**Danio rerio sod3a superoxide dismutase 3, extracellular a [A5PLA4]**

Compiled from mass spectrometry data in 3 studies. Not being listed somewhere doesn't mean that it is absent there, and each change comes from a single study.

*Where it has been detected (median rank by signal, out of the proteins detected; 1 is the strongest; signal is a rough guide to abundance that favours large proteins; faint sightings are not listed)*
• gastrointestinal tract  #680 of 1700 (1 study)
• liver  #2200 of 5200 (1 study)
• atrium  #2500 of 5300 (1 study)
• ventricle  #3100 of 5000 (1 study)